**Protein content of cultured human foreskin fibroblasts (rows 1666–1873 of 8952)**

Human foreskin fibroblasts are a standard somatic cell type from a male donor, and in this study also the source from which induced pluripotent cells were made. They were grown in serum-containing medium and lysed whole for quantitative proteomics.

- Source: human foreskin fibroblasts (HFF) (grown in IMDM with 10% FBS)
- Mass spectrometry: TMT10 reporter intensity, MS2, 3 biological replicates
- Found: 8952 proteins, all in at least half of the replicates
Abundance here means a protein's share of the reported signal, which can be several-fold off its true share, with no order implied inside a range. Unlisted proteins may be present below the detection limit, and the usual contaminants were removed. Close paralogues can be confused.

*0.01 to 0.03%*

| gene | description |
| --- | --- |
| A0A1W2PRB8 | Cofactor required for Sp1 transcriptional activation subunit 6 |
| ACOT1 | Acyl-coenzyme A thioesterase 1 |
| ACOT9 | Acyl-coenzyme A thioesterase 9, mitochondrial |
| ADAM9 | Disintegrin and metalloproteinase domain-containing protein 9 |
| AGK | Acylglycerol kinase, mitochondrial |
| AK1 | Adenylate kinase isoenzyme 1 |
| ALDH6A1 | Methylmalonate-semialdehyde/malonate-semialdehyde dehydrogenase [acylating], mitochondrial |
| APPL1 | DCC-interacting protein 13-alpha |
| ARFGAP2 | ADP-ribosylation factor GTPase-activating protein 2 |
| ARHGAP12 | Rho GTPase-activating protein 12 |
| ARHGEF1 | Rho guanine nucleotide exchange factor 1 |
| ARHGEF10 | Rho guanine nucleotide exchange factor 10 |
| ASMTL | Probable bifunctional dTTP/UTP pyrophosphatase/methyltransferase protein |
| ATP11C | Phospholipid-transporting ATPase IG |
| ATP5F1C | ATP synthase F(1) complex subunit gamma, mitochondrial |
| ATP5PO | ATP synthase peripheral stalk subunit OSCP, mitochondrial |
| BAX | Apoptosis regulator BAX |
| BLVRA | Biliverdin reductase A |
| BPNT2 | Golgi-resident adenosine 3',5'-bisphosphate 3'-phosphatase |
| BRD4 | Bromodomain-containing protein 4 |
| C1orf198 | Uncharacterized protein C1orf198 |
| CAPZA2 | F-actin-capping protein subunit alpha-2 |
| CCDC124 | Coiled-coil domain-containing protein 124 |
| CD59 | CD59 glycoprotein |
| CDC27 | Cell division cycle protein 27 homolog |
| CEMIP2 | Cell surface hyaluronidase CEMIP2 |
| CHD1L | Chromodomain-helicase-DNA-binding protein 1-like |
| CHMP2B | Charged multivesicular body protein 2b |
| CHORDC1 | Cysteine and histidine-rich domain-containing protein 1 |
| CLPX | ATP-dependent clpX-like chaperone, mitochondrial |
| CMAS | N-acylneuraminate cytidylyltransferase |
| CNOT3 | CCR4-NOT transcription complex subunit 3 |
| COX4I1 | Cytochrome c oxidase subunit 4 isoform 1, mitochondrial |
| CPSF2 | Cleavage and polyadenylation specificity factor subunit 2 |
| CYB5R1 | NADH-cytochrome b5 reductase 1 |
| DCTD | Deoxycytidylate deaminase |
| DERA | Deoxyribose-phosphate aldolase |
| DFFA | DNA fragmentation factor subunit alpha |
| DHRS4 | Dehydrogenase/reductase SDR family member 4 |
| DHX36 | ATP-dependent DNA/RNA helicase DHX36 |
| DIAPH2 | Protein diaphanous homolog 2 |
| DLGAP4 | Disks large-associated protein 4 |
| DNAJC10 | DnaJ homolog subfamily C member 10 |
| DNAJC11 | DnaJ homolog subfamily C member 11 |
| DNMT3B | DNA (cytosine-5)-methyltransferase 3B |
| ECE1 | Endothelin-converting enzyme 1 |
| ECHDC1 | Ethylmalonyl-CoA decarboxylase |
| ECHS1 | Enoyl-CoA hydratase, mitochondrial |
| EFL1 | Elongation factor-like GTPase 1 |
| EMILIN1 | EMILIN-1 |
| ENG | Endoglin |
| EPHA2 | Ephrin type-A receptor 2 |
| ERAP1 | Endoplasmic reticulum aminopeptidase 1 |
| ERCC6L | DNA excision repair protein ERCC-6-like |
| ERLIN1 | Erlin-1 |
| FAF1 | FAS-associated factor 1 |
| FDPS | Farnesyl pyrophosphate synthase |
| FHIP2A | FHF complex subunit HOOK interacting protein 2A |
| FKBP8 | Peptidyl-prolyl cis-trans isomerase FKBP8 |
| FREM2 | FRAS1-related extracellular matrix protein 2 |
| FRYL | Protein furry homolog-like |
| GATD3 | Glutamine amidotransferase-like class 1 domain-containing protein 3, mitochondrial |
| GET3 | ATPase GET3 |
| GLB1 | Beta-galactosidase |
| GLO1 | Lactoylglutathione lyase |
| GOLGA5 | Golgin subfamily A member 5 |
| GORASP2 | Golgi reassembly-stacking protein 2 |
| GPS1 | COP9 signalosome complex subunit 1 |
| GPX8 | Probable glutathione peroxidase 8 |
| GTF2F1 | General transcription factor IIF subunit 1 |
| GTF2F2 | General transcription factor IIF subunit 2 |
| H1-3 | Histone H1.3 |
| HDGFL2 | Hepatoma-derived growth factor-related protein 2 |
| HEBP2 | Heme-binding protein 2 |
| HELLS | Lymphoid-specific helicase |
| HINT1 | Adenosine 5'-monophosphoramidase HINT1 |
| HMGCS1 | Hydroxymethylglutaryl-CoA synthase, cytoplasmic |
| HMMR | Hyaluronan mediated motility receptor |
| HSD17B12 | Very-long-chain 3-oxoacyl-CoA reductase |
| ILVBL | 2-hydroxyacyl-CoA lyase 2 |
| IPO4 | Importin-4 |
| KMT2A | Histone-lysine N-methyltransferase 2A |
| KPNA1 | Importin subunit alpha-5 |
| KPNA2 | Importin subunit alpha-1 |
| LLGL1 | Lethal(2) giant larvae protein homolog 1 |
| LPXN | Leupaxin |
| LRP2 | Low-density lipoprotein receptor-related protein 2 |
| LSS | Lanosterol synthase |
| LUC7L3 | Luc7-like protein 3 |
| MANF | Mesencephalic astrocyte-derived neurotrophic factor |
| MAP3K7 | Mitogen-activated protein kinase kinase kinase 7 |
| MCMBP | Mini-chromosome maintenance complex-binding protein |
| MGA | MAX gene-associated protein |
| MIF | Macrophage migration inhibitory factor |
| MOB4 | MOB-like protein phocein |
| MOGS | Mannosyl-oligosaccharide glucosidase |
| MRPL37 | Large ribosomal subunit protein mL37 |
| MSH3 | DNA mismatch repair protein Msh3 |
| MXRA5 | Matrix-remodeling-associated protein 5 |
| MYEF2 | Myelin expression factor 2 |
| MYO10 | Unconventional myosin-X |
| NCDN | Neurochondrin |
| NDRG1 | Protein NDRG1 |
| NDUFV1 | NADH dehydrogenase [ubiquinone] flavoprotein 1, mitochondrial |
| NLRP2 | NACHT, LRR and PYD domains-containing protein 2 |
| NOP14 | Nucleolar protein 14 |
| NPC2 | NPC intracellular cholesterol transporter 2 |
| NUFIP2 | FMR1-interacting protein NUFIP2 |
| NUP210 | Nuclear pore membrane glycoprotein 210 |
| NUP85 | Nuclear pore complex protein Nup85 |
| PAPOLA | Poly(A) polymerase alpha |
| PCMT1 | Protein-L-isoaspartate(D-aspartate) O-methyltransferase |
| PCYT1A | Choline-phosphate cytidylyltransferase A |
| PDGFRB | Platelet-derived growth factor receptor beta |
| PDHX | Pyruvate dehydrogenase protein X component, mitochondrial |
| PDLIM4 | PDZ and LIM domain protein 4 |
| PDPR | Pyruvate dehydrogenase phosphatase regulatory subunit, mitochondrial |
| PEA15 | Astrocytic phosphoprotein PEA-15 |
| PFN2 | Profilin |
| PKN1 | Serine/threonine-protein kinase N1 |
| PLXNA1 | Plexin-A1 |
| PMPCA | Mitochondrial-processing peptidase subunit alpha |
| POLR3A | DNA-directed RNA polymerase III subunit RPC1 |
| PPCS | Phosphopantothenate--cysteine ligase |
| PPP1CA | Serine/threonine-protein phosphatase PP1-alpha catalytic subunit |
| PPP1R7 | Protein phosphatase 1 regulatory subunit 7 |
| PRKAG1 | 5'-AMP-activated protein kinase subunit gamma-1 |
| PSMB1 | Proteasome subunit beta type-1 |
| PSMB3 | Proteasome subunit beta type-3 |
| PSMB7 | Proteasome subunit beta type-7 |
| PSMD5 | 26S proteasome non-ATPase regulatory subunit 5 |
| PUM3 | Pumilio homolog 3 |
| PUS7 | Pseudouridylate synthase 7 homolog |
| PYCR1 | Pyrroline-5-carboxylate reductase 1, mitochondrial |
| QDPR | Dihydropteridine reductase |
| QKI | KH domain-containing RNA-binding protein QKI |
| RAB1B | Ras-related protein Rab-1B |
| RAB35 | Ras-related protein Rab-35 |
| RABGGTA | Geranylgeranyl transferase type-2 subunit alpha |
| RAE1 | mRNA export factor RAE1 |
| RBBP7 | Histone-binding protein RBBP7 |
| RBM27 | RNA-binding protein 27 |
| RELCH | RAB11-binding protein RELCH |
| RMDN3 | Regulator of microtubule dynamics protein 3 |
| RPL35 | Large ribosomal subunit protein uL29 |
| RPRD2 | Regulation of nuclear pre-mRNA domain-containing protein 2 |
| RPS17 | Small ribosomal subunit protein eS17 |
| RRS1 | Ribosome biogenesis regulatory protein homolog |
| S100A13 | Protein S100-A13 |
| SACM1L | Phosphatidylinositol-3-phosphatase SAC1 |
| SEC61B | Protein transport protein Sec61 subunit beta |
| SET/SETSIP | Protein SET |
| SF3A3 | Splicing factor 3A subunit 3 |
| SGTA | Small glutamine-rich tetratricopeptide repeat-containing protein alpha |
| SLC1A5 | Neutral amino acid transporter B(0) |
| SLC39A10 | Zinc transporter ZIP10 |
| SMU1 | WD40 repeat-containing protein SMU1 |
| SNRNP40 | U5 small nuclear ribonucleoprotein 40 kDa protein |
| SNTB2 | Beta-2-syntrophin |
| SNW1 | SNW domain-containing protein 1 |
| SNX17 | Sorting nexin-17 |
| SPCS2 | Signal peptidase complex subunit 2 |
| SPEN | Msx2-interacting protein |
| SRBD1 | S1 RNA-binding domain-containing protein 1 |
| SRGAP1 | SLIT-ROBO Rho GTPase-activating protein 1 |
| SRPK1 | SRSF protein kinase 1 |
| STAM2 | Signal transducing adapter molecule 2 |
| STK24 | Serine/threonine-protein kinase 24 |
| STX5 | Syntaxin-5 |
| SYAP1 | Synapse-associated protein 1 |
| SYNRG | Synergin gamma |
| TAOK1 | Serine/threonine-protein kinase TAO1 |
| TBC1D15 | TBC1 domain family member 15 |
| TBC1D2 | TBC1 domain family member 2A |
| TBCE | Tubulin-specific chaperone E |
| TCEA1 | Transcription elongation factor A protein 1 |
| THOC5 | THO complex subunit 5 |
| TM9SF4 | Transmembrane 9 superfamily member 4 |
| TMED10 | Transmembrane emp24 domain-containing protein 10 |
| TMED2 | Transmembrane emp24 domain-containing protein 2 |
| TMTC3 | Protein O-mannosyl-transferase TMTC3 |
| TOMM34 | Mitochondrial import receptor subunit TOM34 |
| TRAPPC8 | Trafficking protein particle complex subunit 8 |
| TRIM33 | E3 ubiquitin-protein ligase TRIM33 |
| TRIM71 | E3 ubiquitin-protein ligase TRIM71 |
| TRIP4 | Activating signal cointegrator 1 |
| TRMT10C | tRNA methyltransferase 10 homolog C |
| TSG101 | Tumor susceptibility gene 101 protein |
| UBE2N/UBE2NL | Ubiquitin-conjugating enzyme E2 N |
| UBE3C | Ubiquitin-protein ligase E3C |
| UBQLN1 | Ubiquilin-1 |
| UROD | Uroporphyrinogen decarboxylase |
| UTP4 | U3 small nucleolar RNA-associated protein 4 homolog |
| UTP6 | U3 small nucleolar RNA-associated protein 6 homolog |
| VAC14 | Protein VAC14 homolog |
| VBP1 | Prefoldin subunit 3 |
| VDAC3 | Non-selective voltage-gated ion channel VDAC3 |
| VPS29 | Vacuolar protein sorting-associated protein 29 |
| VRK1 | Serine/threonine-protein kinase VRK1 |
| WDR33 | pre-mRNA 3' end processing protein WDR33 |
| WDR75 | WD repeat-containing protein 75 |
| YTHDC2 | 3'-5' RNA helicase YTHDC2 |
| YTHDF3 | YTH domain-containing family protein 3 |
| ZC3H4 | Zinc finger CCCH domain-containing protein 4 |
| ZC3H7A | Zinc finger CCCH domain-containing protein 7A |
| ZFYVE16 | Zinc finger FYVE domain-containing protein 16 |
| ZMYM2 | Zinc finger MYM-type protein 2 |
| ZNF532 | Zinc finger protein 532 |